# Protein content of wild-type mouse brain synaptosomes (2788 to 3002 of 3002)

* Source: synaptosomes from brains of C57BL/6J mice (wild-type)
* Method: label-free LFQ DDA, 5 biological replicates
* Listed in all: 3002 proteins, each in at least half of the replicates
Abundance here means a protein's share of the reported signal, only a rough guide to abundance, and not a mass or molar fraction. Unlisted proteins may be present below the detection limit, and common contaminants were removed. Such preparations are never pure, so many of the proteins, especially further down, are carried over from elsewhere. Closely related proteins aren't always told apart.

symbol	name	abundance (ppm)	seen in	known location
Gba1	Lysosomal acid glucosylceramidase	4.8	4/5	lysosome
Mrtfb	Myocardin-related transcription factor B	4.8	4/5	nucleus
Ptdss1	Phosphatidylserine synthase 1	4.8	5/5	endoplasmic reticulum
Fdxr	NADPH:adrenodoxin oxidoreductase, mitochondrial	4.8	3/5	mitochondrion
Ilvbl	2-hydroxyacyl-CoA lyase 2	4.8	4/5	endoplasmic reticulum
Pi4k2a	Phosphatidylinositol 4-kinase type 2-alpha	4.8	5/5	Golgi and membrane raft
Agpat1	1-acyl-sn-glycerol-3-phosphate acyltransferase alpha	4.8	3/5	endoplasmic reticulum
Bcap29	B-cell receptor-associated protein 29	4.8	3/5	endoplasmic reticulum
Mrps21	Small ribosomal subunit protein bS21m	4.7	5/5	mitochondrion
Usp15	Ubiquitin carboxyl-terminal hydrolase 15	4.7	4/5	cytoplasm and nucleus
Csk	Tyrosine-protein kinase CSK	4.7	4/5	cytoplasm and cell membrane
Cxadr	Coxsackievirus and adenovirus receptor homolog	4.7	3/5	cell membrane and basolateral cell membrane
Taok2	Serine/threonine-protein kinase TAO2	4.7	4/5	cytoplasmic vesicle membrane and cytoplasm
Fsd1l	FSD1-like protein	4.7	5/5	
Gmpr	GMP reductase 1	4.7	4/5	
Rpl34	Large ribosomal subunit protein eL34	4.7	4/5	cytoplasm and cytosol
Pycr3	Pyrroline-5-carboxylate reductase 3	4.7	3/5	cytoplasm
Mvb12b	Multivesicular body subunit 12B	4.7	3/5	endosome and late endosome membrane
Ppp1r13b	Apoptosis-stimulating of p53 protein 1	4.7	5/5	cytoplasm and nucleus
Slc39a7	Zinc transporter SLC39A7	4.6	5/5	endoplasmic reticulum and Golgi
Prepl	Prolyl endopeptidase-like	4.6	3/5	cytoplasm and cytosol
Serbp1	SERPINE1 mRNA-binding protein 1	4.6	5/5	cytoplasm and nucleus
Atp2c1	Calcium-transporting ATPase type 2C member 1	4.6	3/5	Golgi
Slc12a9	Solute carrier family 12 member 9	4.6	5/5	cell membrane and lysosome
Ufd1	Ubiquitin recognition factor in ER-associated degradation protein 1	4.6	4/5	nucleus and cytoplasm
Mast3	Microtubule-associated serine/threonine-protein kinase 3	4.6	4/5	cytoplasm
Gna14	Guanine nucleotide-binding protein subunit alpha-14	4.6	4/5	
Uchl5	Ubiquitin carboxyl-terminal hydrolase isozyme L5	4.5	3/5	cytoplasm and nucleus
Tsnax	Translin-associated protein X	4.5	4/5	cytoplasm and perinuclear region
Mrpl11	Large ribosomal subunit protein uL11m	4.5	3/5	mitochondrion
Tomm34	Mitochondrial import receptor subunit TOM34	4.5	4/5	cytoplasm and mitochondrion
Scn8a	Sodium channel protein type 8 subunit alpha	4.5	4/5	cell membrane and cell projection
Specc1	Cytospin-B	4.4	5/5	nucleus and membrane
Lmtk3	Serine/threonine-protein kinase LMTK3	4.4	5/5	membrane and cell projection
Pfdn6	Prefoldin subunit 6	4.4	3/5	
Cad	Multifunctional protein CAD	4.4	4/5	cytoplasm and nucleus
Ehbp1	EH domain-binding protein 1	4.4	3/5	cytoplasm and membrane
Mdp1	Magnesium-dependent phosphatase 1	4.4	3/5	
Vwa5a	von Willebrand factor A domain-containing protein 5A	4.4	4/5	
Cldn10	Claudin-10	4.4	4/5	cell junction and tight junction
Lrrtm4	Leucine-rich repeat transmembrane neuronal protein 4	4.3	3/5	cell membrane and postsynaptic cell membrane
Mrpl55	Large ribosomal subunit protein mL55	4.3	5/5	mitochondrion
Mrpl18	Large ribosomal subunit protein uL18m	4.3	4/5	mitochondrion
Plekha6	Pleckstrin homology domain-containing family A member 6	4.3	5/5	
Ndufaf1	Complex I intermediate-associated protein 30, mitochondrial	4.3	3/5	mitochondrion
Asns	Asparagine synthetase [glutamine-hydrolyzing]	4.3	4/5	
Chm	Rab proteins geranylgeranyltransferase component A 1	4.3	4/5	cytoplasm and cytosol
Ero1a	ERO1-like protein alpha	4.3	3/5	endoplasmic reticulum and Golgi
Hsd11b1	11-beta-hydroxysteroid dehydrogenase 1	4.3	5/5	endoplasmic reticulum
Tnks1bp1	182 kDa tankyrase-1-binding protein	4.2	4/5	nucleus and cytoplasm
Asph	Aspartyl/asparaginyl beta-hydroxylase	4.2	5/5	endoplasmic reticulum and sarcoplasmic reticulum membrane
Stk11	Serine/threonine-protein kinase STK11	4.2	4/5	nucleus and cytoplasm
Trappc14	Trafficking protein particle complex subunit 14	4.2	3/5	cytoplasm and cytoskeleton
Rps21	Small ribosomal subunit protein eS21	4.2	4/5	cytoplasm and cytosol
Ccdc88b	Coiled-coil domain-containing protein 88B	4.2	3/5	membrane and cytoplasm
Tmeff1	Tomoregulin-1	4.2	5/5	cell membrane
Lzts3	Leucine zipper putative tumor suppressor 3	4.2	4/5	synapse and postsynaptic density
Trappc2l	Trafficking protein particle complex subunit 2-like protein	4.2	4/5	cytoplasm and perinuclear region
Cpne7	Copine-7	4.1	4/5	cytoplasm and nucleus
Cfap36	Cilia- and flagella-associated protein 36	4.1	5/5	nucleus and cytoplasm
Nploc4	Nuclear protein localization protein 4 homolog	4.1	3/5	cytoplasm and cytosol
Dmwd	Dystrophia myotonica WD repeat-containing protein	4.1	5/5	cytoplasm and nucleus
Camsap1	Calmodulin-regulated spectrin-associated protein 1	4.1	3/5	cytoplasm and cytoskeleton
Caprin1	Caprin-1	4	3/5	cytoplasm and cytoplasmic ribonucleoprotein granule
Eif3h	Eukaryotic translation initiation factor 3 subunit H	4	5/5	cytoplasm
Vamp7	Vesicle-associated membrane protein 7	4	3/5	cytoplasmic vesicle and secretory vesicle membrane
Inpp5j	Phosphatidylinositol 4,5-bisphosphate 5-phosphatase A	4	4/5	cytoplasm
Elfn1	Protein ELFN1	4	5/5	membrane and cell projection
Fcsk	L-fucose kinase	4	4/5	
Acbd5	Acyl-CoA-binding domain-containing protein 5	4	4/5	peroxisome
Bpgm	Bisphosphoglycerate mutase	4	4/5	
Retreg2	Reticulophagy regulator 2	4	5/5	endoplasmic reticulum
Igbp1	Immunoglobulin-binding protein 1	3.9	5/5	cytoplasm
Stx8	Syntaxin-8	3.9	4/5	membrane
Tenm1	Teneurin-1	3.9	5/5	cell membrane and cytoplasm
Arih1	E3 ubiquitin-protein ligase ARIH1	3.9	3/5	cytoplasm and nucleus
Tmem100	Transmembrane protein 100	3.9	3/5	cell membrane and membrane
Eml4	Echinoderm microtubule-associated protein-like 4	3.9	5/5	cytoplasm and cytoskeleton
Katnb1	Katanin p80 WD40 repeat-containing subunit B1	3.9	3/5	cytoplasm and cytoskeleton
Zyg11b	Protein zyg-11 homolog B	3.9	5/5	
Arxes2/Arxes1	Adipocyte-related X-chromosome expressed sequence 2	3.8	4/5	endoplasmic reticulum
Aimp2	Aminoacyl tRNA synthase complex-interacting multifunctional protein 2	3.8	4/5	cytoplasm and cytosol
Srprb	Signal recognition particle receptor subunit beta	3.8	3/5	endoplasmic reticulum
Poldip2	Polymerase delta-interacting protein 2	3.8	3/5	mitochondrion and nucleus
Nqo1	NAD(P)H dehydrogenase [quinone] 1	3.8	3/5	cytoplasm and cytosol
Prom1	Prominin-1	3.8	3/5	apical cell membrane and cell projection
Tph2	Tryptophan 5-hydroxylase 2	3.8	4/5	
Slc24a3	Sodium/potassium/calcium exchanger 3	3.7	4/5	cell membrane
Pik3r1	Phosphatidylinositol 3-kinase regulatory subunit alpha	3.7	4/5	
Dnajc7	DnaJ homolog subfamily C member 7	3.7	5/5	cytoplasm and nucleus
Gys1	Glycogen [starch] synthase, muscle	3.7	3/5	
Emc10	ER membrane protein complex subunit 10	3.7	3/5	secreted and endoplasmic reticulum
Cdc42ep1	Cdc42 effector protein 1	3.6	3/5	endomembrane system and cytoplasm
Sdk2	Protein sidekick-2	3.6	3/5	cell membrane and synapse
Fntb	Protein farnesyltransferase subunit beta	3.6	3/5	
Bax	Apoptosis regulator BAX	3.6	3/5	mitochondrion and cytoplasm
Atp8a2	Phospholipid-transporting ATPase IB	3.6	3/5	membrane and Golgi
Mrps12	Small ribosomal subunit protein uS12m	3.6	3/5	mitochondrion
Grik2	Glutamate receptor ionotropic, kainate 2	3.6	4/5	cell membrane and postsynaptic cell membrane
Mrps26	Small ribosomal subunit protein mS26	3.6	4/5	mitochondrion
Ralgapb	Ral GTPase-activating protein subunit beta	3.6	4/5	
Aspscr1	Tether containing UBX domain for GLUT4	3.6	3/5	endomembrane system and endoplasmic reticulum
Haghl	Hydroxyacylglutathione hydrolase-like protein	3.6	3/5	
Mix23	Protein MIX23	3.5	3/5	
Ephx1	Epoxide hydrolase 1	3.5	3/5	microsome membrane and endoplasmic reticulum
Timm17b	Mitochondrial import inner membrane translocase subunit Tim17-B	3.5	3/5	mitochondrion
Pmch	Pro-MCH	3.5	3/5	secreted
Ddx19a	ATP-dependent RNA helicase DDX19A	3.5	4/5	cytoplasm and nucleus
C9orf72	Guanine nucleotide exchange factor C9orf72 homolog	3.5	3/5	nucleus and cytoplasm
Gabra4	Gamma-aminobutyric acid receptor subunit alpha-4	3.5	4/5	cell membrane and postsynaptic cell membrane
Zyx	Zyxin	3.4	5/5	cytoplasm and cytoskeleton
Cars2	Probable cysteine--tRNA ligase, mitochondrial	3.4	3/5	mitochondrion
Pls1	Plastin-1	3.4	3/5	cytoplasm and cell projection
Nsdhl	Sterol-4-alpha-carboxylate 3-dehydrogenase, decarboxylating	3.4	5/5	endoplasmic reticulum and lipid droplet
Rhof	Rho-related GTP-binding protein RhoF	3.3	3/5	cell membrane and cytoplasm
Bmerb1	bMERB domain-containing protein 1	3.3	5/5	
Tbk1	Serine/threonine-protein kinase TBK1	3.3	3/5	cytoplasm
Washc2	WASH complex subunit 2	3.3	4/5	early endosome membrane and cell membrane
Gramd1b	Protein Aster-B	3.3	5/5	endoplasmic reticulum and cell membrane
Galc	Galactocerebrosidase	3.2	3/5	lysosome
Tbca	Tubulin-specific chaperone A	3.2	3/5	cytoplasm and cytoskeleton
Mrpl38	Large ribosomal subunit protein mL38	3.2	3/5	mitochondrion
Grid1	Glutamate receptor ionotropic, delta-1	3.2	4/5	postsynaptic cell membrane
Enpp5	Ectonucleotide pyrophosphatase/phosphodiesterase family member 5	3.2	4/5	secreted and membrane
Pomgnt2	Protein O-linked-mannose beta-1,4-N-acetylglucosaminyltransferase 2	3.2	3/5	endoplasmic reticulum
Acp2	Lysosomal acid phosphatase	3.2	3/5	lysosome
Mindy2	Ubiquitin carboxyl-terminal hydrolase MINDY-2	3.2	3/5	
Slc4a1	Band 3 anion transport protein	3.1	3/5	cell membrane and basolateral cell membrane
Emc8	ER membrane protein complex subunit 8	3.1	3/5	endoplasmic reticulum
Efr3a	Protein EFR3 homolog A	3.1	3/5	cell membrane and cytoplasm
Pdlim5	PDZ and LIM domain protein 5	3.1	4/5	postsynaptic density and presynapse
Ubfd1	Ubiquitin domain-containing protein UBFD1	3	3/5	
Elmod2	ELMO domain-containing protein 2	3	4/5	
Mgrn1	E3 ubiquitin-protein ligase MGRN1	3	4/5	early endosome and cytoplasm
Gabra2	Gamma-aminobutyric acid receptor subunit alpha-2	3	3/5	postsynaptic cell membrane and cell membrane
Zdhhc17	Palmitoyltransferase ZDHHC17	3	3/5	Golgi and cytoplasmic vesicle membrane
Pgam2	Phosphoglycerate mutase 2	2.9	3/5	
Spast	Spastin	2.9	3/5	membrane and endoplasmic reticulum
Fgf1	Fibroblast growth factor 1	2.9	5/5	secreted and cytoplasm
Cox20	Cytochrome c oxidase assembly protein COX20, mitochondrial	2.9	3/5	mitochondrion
Osbpl6	Oxysterol-binding protein-related protein 6	2.9	4/5	nucleus and cytoplasm
Ybx1	Y-box-binding protein 1	2.9	3/5	cytoplasm and nucleus
Tpd52l1	Tumor protein D53	2.8	4/5	
Mavs	Mitochondrial antiviral-signaling protein	2.8	3/5	mitochondrion and peroxisome
Chat	Choline O-acetyltransferase	2.8	4/5	
Cntnap4	Contactin-associated protein-like 4	2.8	3/5	presynaptic cell membrane
Gpt	Alanine aminotransferase 1	2.7	4/5	cytoplasm
Clcn6	H(+)/Cl(-) exchange transporter 6	2.7	3/5	late endosome membrane
Smim12	Small integral membrane protein 12	2.7	3/5	membrane
Ddx5/Ddx17	Probable ATP-dependent RNA helicase DDX5	2.7	3/5	nucleus and nucleolus
Grid2	Glutamate receptor ionotropic, delta-2	2.7	4/5	postsynaptic cell membrane
Wipf2	WAS/WASL-interacting protein family member 2	2.7	3/5	cytoplasm and cytoskeleton
Vps37c	Vacuolar protein sorting-associated protein 37C	2.6	3/5	late endosome membrane
S1pr5	Sphingosine 1-phosphate receptor 5	2.6	3/5	cell membrane
Ube3c	Ubiquitin-protein ligase E3C	2.6	5/5	
Cdh6	Cadherin-6	2.5	5/5	cell membrane
Fbxo6	F-box only protein 6	2.5	3/5	cytoplasm
Nrbp1	Nuclear receptor-binding protein	2.5	3/5	cytoplasm and cell cortex
Pdzd8	PDZ domain-containing protein 8	2.5	4/5	endoplasmic reticulum
Trappc12	Trafficking protein particle complex subunit 12	2.5	3/5	endoplasmic reticulum and nucleus
Cers1	Ceramide synthase 1	2.4	3/5	endoplasmic reticulum
Arpc1b	Actin-related protein 2/3 complex subunit 1B	2.4	3/5	cytoplasm and cytoskeleton
Fmr1	Fragile X messenger ribonucleoprotein 1	2.4	3/5	cytoplasm and cytoplasmic ribonucleoprotein granule
Grm8	Metabotropic glutamate receptor 8	2.4	3/5	cell membrane
Get4	Golgi to ER traffic protein 4 homolog	2.4	3/5	cytoplasm and cytosol
Spag9	C-Jun-amino-terminal kinase-interacting protein 4	2.4	3/5	cytoplasm and perinuclear region
Katnal1	Katanin p60 ATPase-containing subunit A-like 1	2.4	3/5	cytoplasm and cytoskeleton
Eif4g3	Eukaryotic translation initiation factor 4 gamma 3	2.4	4/5	
Tmpo	Lamina-associated polypeptide 2, isoforms beta/delta/epsilon/gamma	2.3	3/5	nucleus and chromosome
Elavl4/Elavl3/Elavl2	ELAV-like protein 4	2.3	3/5	cytoplasm and perikaryon
Psmg1	Proteasome assembly chaperone 1	2.3	4/5	cytoplasm and endoplasmic reticulum
Ubxn4	UBX domain-containing protein 4	2.3	3/5	endoplasmic reticulum and nucleus
Mrpl30	Large ribosomal subunit protein uL30m	2.2	3/5	mitochondrion
Slc25a15	Mitochondrial ornithine transporter 1	2.2	3/5	mitochondrion
Pcyt1a	Choline-phosphate cytidylyltransferase A	2.2	4/5	cytoplasm and cytosol
Arhgef10	Rho guanine nucleotide exchange factor 10	2.2	4/5	
Lpcat1	Lysophosphatidylcholine acyltransferase 1	2.2	3/5	endoplasmic reticulum and Golgi
Mrps11	Small ribosomal subunit protein uS11m	2.2	3/5	mitochondrion
Nudcd1	NudC domain-containing protein 1	2.1	3/5	cytoplasm and nucleus
Spock2	Testican-2	2.1	3/5	secreted and extracellular space
Mal	Myelin and lymphocyte protein	2.1	3/5	membrane and cell membrane
Rgs12	Regulator of G-protein signaling 12	2.1	4/5	nucleus and cytoplasm
Grip1	Glutamate receptor-interacting protein 1	2.1	3/5	membrane and cytoplasmic vesicle
Commd9	COMM domain-containing protein 9	2	3/5	nucleus and cytoplasmic vesicle
Daglb	Diacylglycerol lipase-beta	2	3/5	cell membrane
Ksr1	Kinase suppressor of Ras 1	2	3/5	cytoplasm and membrane
Cars1	Cysteine--tRNA ligase, cytoplasmic	2	3/5	cytoplasm
Golga3	Golgin subfamily A member 3	2	4/5	cytoplasm and Golgi
Ate1	Arginyl-tRNA--protein transferase 1	2	3/5	nucleus and cytoplasm
Arcn1	Coatomer subunit delta	2	3/5	cytoplasm and Golgi
Ankib1	Ankyrin repeat and IBR domain-containing protein 1	2	3/5	
Adss1	Adenylosuccinate synthetase isozyme 1	1.9	3/5	cytoplasm and membrane
Eif2b2	Translation initiation factor eIF2B subunit beta	1.9	3/5	cytoplasm and cytosol
Dock7	Dedicator of cytokinesis protein 7	1.8	3/5	cell projection and axon
Dhdh	Trans-1,2-dihydrobenzene-1,2-diol dehydrogenase	1.8	3/5	
Ctps1	CTP synthase 1	1.7	3/5	cytoplasm and cytosol
Ppp6r1	Serine/threonine-protein phosphatase 6 regulatory subunit 1	1.7	3/5	cytoplasm
Clcn3	H(+)/Cl(-) exchange transporter 3	1.7	3/5	cytoplasmic vesicle and secretory vesicle membrane
Nudt17	m7GpppN-mRNA hydrolase NUDT17	1.7	4/5	
Crot	Peroxisomal carnitine O-octanoyltransferase	1.6	3/5	peroxisome
Podxl2	Podocalyxin-like protein 2	1.6	3/5	membrane
Ubash3b	Ubiquitin-associated and SH3 domain-containing protein B	1.6	4/5	cytoplasm and nucleus
Hid1	Protein HID1	1.6	3/5	cytoplasm and Golgi
Camsap2	Calmodulin-regulated spectrin-associated protein 2	1.5	3/5	cytoplasm and cytoskeleton
Lrfn5	Leucine-rich repeat and fibronectin type-III domain-containing protein 5	1.2	4/5	membrane
Pla2g7	Platelet-activating factor acetylhydrolase	1.2	3/5	secreted and extracellular space
Insr	Insulin receptor	1.2	3/5	cell membrane and recycling endosome membrane
Mboat2	Membrane-bound glycerophospholipid O-acyltransferase 2	1.1	3/5	endoplasmic reticulum
Ttc23l	Tetratricopeptide repeat protein 23-like	1.1	4/5	cytoplasm and cytoskeleton
Hdac4	Histone deacetylase 4	1	4/5	nucleus and cytoplasm
Ddrgk1	DDRGK domain-containing protein 1	0.99	3/5	endoplasmic reticulum
Cast	Calpastatin	0.9	3/5	
Itga6	Integrin alpha-6	0.75	3/5	cell membrane
Ephb1	Ephrin type-B receptor 1	0.57	3/5	cell membrane and early endosome membrane
Stau1	Double-stranded RNA-binding protein Staufen homolog 1	0.57	4/5	cytoplasm and rough endoplasmic reticulum